# Drosophila melanogaster Stam – Jak pathway signal transduction adaptor molecule

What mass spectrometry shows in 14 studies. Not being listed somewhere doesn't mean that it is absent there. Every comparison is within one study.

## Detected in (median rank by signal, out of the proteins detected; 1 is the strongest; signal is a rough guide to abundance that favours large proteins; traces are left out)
- prepupa; rank 520 of 6900 (1 study)
- larva; rank 730 of 5100 (2 studies, 540 to 930)
- S2R+ cells; rank 760 of 4200 (1 study)
- testis; rank 890 of 5700 (1 study)
- midgut; rank 820 of 2400 (1 study)
- embryo; rank 840 of 1600 (1 study)
- whole body; rank 1800 of 4900 (2 studies, 650 to 3000)
- head; rank 2000 of 5300 (3 studies, 1900 to 2400)

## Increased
- salm knockdown vs wild type [indirect flight muscles of adult Drosophila melanogaster]: 2.5× (n=2)

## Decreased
- POLγ exonuclease-deficient mtDNA mutator vs tamas wild-type control [fat body of third instar Drosophila melanogaster larvae]: 1.5× (n=4)
- P. entomophila infection (6 h) vs uninfected [dissected guts of adult male Drosophila melanogaster]: 1.7× (n=5)
- P. entomophila infection (16 h) vs uninfected [dissected guts of adult female Drosophila melanogaster]: 1.9× (n=5)

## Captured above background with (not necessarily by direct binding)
- cytosolic V5-TurboID vs lacZ without TurboID [NeutrAvidin pull-downs of biotinylated proteins from fat body of Drosophila melanogaster larvae 6 h after wing imaginal disc ablation]: quantified only in cytosolic V5-TurboID (n=3)
- MIM-Emerald pull-down vs yw control pull-down [anti-GFP pull-downs from salivary glands of third instar Drosophila melanogaster larvae]: 5.7× (n=4)